== AT4g27450/F27G19_50 (At4g27450) in Arabidopsis thaliana ==

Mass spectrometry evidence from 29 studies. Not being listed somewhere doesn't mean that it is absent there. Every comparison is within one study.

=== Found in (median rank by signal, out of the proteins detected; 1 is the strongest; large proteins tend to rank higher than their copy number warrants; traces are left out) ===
* seed; rank 180 of 1400 (3 studies, 43 to 580)
* dry seed; rank 720 of 2800 (1 study)
* root; rank 1300 of 7100 (4 studies, 700 to 5300)
* cell suspension culture; rank 1400 of 4800 (1 study)
* seedling; rank 1900 of 3900 (10 studies, middle half 1300 to 2200)
* leaf epidermis; rank 1900 of 3700 (1 study)
* whole plant; rank 3000 of 7700 (2 studies, 750 to 5300)
* leaf epidermis (Arabidopsis thaliana with Fusarium graminearum); rank 2100 of 3600 (1 study)
* leaf; rank 2800 of 4300 (1 study)

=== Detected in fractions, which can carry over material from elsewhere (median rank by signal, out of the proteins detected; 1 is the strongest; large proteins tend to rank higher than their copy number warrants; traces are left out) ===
* cell suspension culture, soluble fraction; rank 140 of 6000 (1 study)
* seed, monosomes; rank 700 of 6300 (1 study)
* seed, polysomes; rank 1100 of 5300 (1 study)

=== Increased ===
* pNHP1 line vs wild type [leaves of 28-day-old Arabidopsis thaliana plants]: quantified only in pNHP1 (n=3)
* pNHP2 line vs wild type [leaves of 28-day-old Arabidopsis thaliana plants]: quantified only in pNHP2 (n=3)
* bpg2-2 mutant vs wild type [3-day-old Arabidopsis thaliana seedlings]: 1.8-fold (n=3)
* bpg2 mutant with heterozygous uS10c deletion vs wild type [3-day-old Arabidopsis thaliana seedlings]: 2.7-fold (n=3)
* cycloheximide (24 h) vs no cycloheximide (24 h), wild type [15-day-old Arabidopsis thaliana Col-0 seedlings grown on MS agar with 1% sucrose]: 2.6-fold (n=5)
* carbon starvation vs control with carbon [Arabidopsis thaliana Col-0 plants]: 2.4-fold (n=4)
* carbon starvation vs control with carbon, in atg5 knockout [Arabidopsis thaliana plants]: 5.7-fold (n=4)
* carbon starvation vs control with carbon, in atg7 knockout [Arabidopsis thaliana plants]: 3.4-fold (n=4)
* carbon starvation vs control with carbon, in atg8 nine-gene mutant [Arabidopsis thaliana plants]: 3.7-fold (n=4)

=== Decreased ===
* 48 h vs 26 h after imbibition [seeds of Arabidopsis thaliana Col-0]: 2-fold (n=3)
* 72 h vs 48 h after imbibition [seeds of Arabidopsis thaliana Col-0]: 12-fold (n=3)
* nitrogen starvation vs control with nitrogen [Arabidopsis thaliana Col-0 plants]: 2.3-fold (n=4)
* nitrogen starvation vs control with nitrogen, in atg5 knockout [Arabidopsis thaliana plants]: 1.9-fold (n=4)
* nitrogen starvation vs control with nitrogen, in atg7 knockout [Arabidopsis thaliana plants]: 1.8-fold (n=4)
* nitrogen starvation vs control with nitrogen, in atg8 nine-gene mutant [Arabidopsis thaliana plants]: 3.2-fold (n=4)

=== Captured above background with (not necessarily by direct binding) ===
* GBPL3-TurboID-3HA pull-down vs wild-type control pull-down [streptavidin pull-downs from biotin-treated 7-day-old Arabidopsis thaliana seedlings]: quantified only in GBPL3 bait (n=2)

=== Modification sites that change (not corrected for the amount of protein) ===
* S219 phosphorylation (AT4G27450): ZT12 vs ZT0 in wild type [rosettes of Arabidopsis thaliana plants]: 3.6-fold lower (n=4)